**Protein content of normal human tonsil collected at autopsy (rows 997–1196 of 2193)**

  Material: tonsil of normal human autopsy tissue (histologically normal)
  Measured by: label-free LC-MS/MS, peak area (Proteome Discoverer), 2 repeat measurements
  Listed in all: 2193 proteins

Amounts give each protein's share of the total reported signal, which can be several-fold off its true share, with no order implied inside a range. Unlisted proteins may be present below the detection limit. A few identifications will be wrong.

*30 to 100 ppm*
  ACAT2
  ACTR1A
  ACTR3B
  ADK
  AIMP1
  AK2
  AKR1C3
  AP1B1
  AP1G1
  AP2A1
  AP2A2
  APOE
  ARIH1
  ASMTL
  ATP5MG
  B2M
  BCKDHB
  BDH2
  C1S
  C2
  CAPNS2
  CBX3
  CCT7
  CD14
  CD74
  CDV3
  CFD
  CFHR5
  CLIC4
  COMT
  COPA
  COPB2
  CPNE3
  CPVL
  CRYZ
  CSNK2A1
  CTSC
  CYB5R3
  CYCS
  DARS1
  DDB1
  DDX3Y
  DEK
  DIABLO
  DIAPH1
  DKC1
  DLAT
  DNM2
  DOCK2
  DPP7
  DUSP23
  DYNLT3
  EIF2S1
  EIF2S3
  EIF3G
  EIF3I
  EIF3M
  EIF6
  ELOB
  ENTPD1
  EPB41L2
  EPRS1
  ERO1A
  ETF1
  ETFB
  EWSR1
  FAM114A1
  FARSA
  FAU
  FBL
  FBLL1
  FBLN1
  FLII
  FLOT1
  FN1
  G6PD
  GALM
  GMPPB
  GPD2
  GSTM5
  HDAC2
  HDGF
  HIBADH
  HKDC1
  HMGB2
  HPRT1
  IARS2
  IDH3G
  IFI16
  IGHV3-30
  IGHV4-4
  IL16
  ISOC1
  KARS1
  KTN1
  LASP1
  LBP
  LMAN1
  LRRC59
  LY6D
  MANF
  MAOB
  MPI
  MRPS23
  MYBPC2
  MYO1G
  MYOM3
  NAE1
  NAP1L4
  NAXE
  NDUFA5
  NDUFS2
  NDUFS8
  NEB
  NIPSNAP1
  OGDHL
  OGN
  OXSR1
  PAICS
  PAK2
  PDLIM1
  PDLIM3
  PDPR
  PFDN2
  PFKM
  PFKP
  PHGDH
  PICALM
  PLCG2
  POGLUT3
  POSTN
  PRKACA
  PRPF19
  PSMC3
  PSMD11
  PSMD13
  PSMD14
  PSMD5
  PSMD7
  PSMF1
  PTPN23
  PYCARD
  QDPR
  RAD23B
  RBBP4
  RBBP7
  RBM39
  RCC2
  RPL26
  RPL26L1
  RPL28
  RPL32
  RPL3L
  RPS10
  S100A13
  S100A16
  SAMM50
  SEC23A
  SEC61A1
  SERPINB9
  SERPINC1
  SERPINH1
  SF3B1
  SH3GL1
  SKP1
  SLC25A24
  SNAP91
  SNRNP200
  SNRPD1
  SNU13
  SNX2
  SPCS2
  SPCS3
  SPTB
  SPTBN4
  SRL
  SRSF9
  SSB
  STRBP
  SUCLA2
  SUCLG1
  SUCLG2
  SUN2
  THBS4
  TMEM33
  TMEM43
  TMOD3
  TNC
  TNXB
  TRIM29
  TTC17
  TWF2
  TXNL1
  UBE2I
  UQCRH
  USO1
  VAMP2
  VPS26A
  VPS29
  ZNF207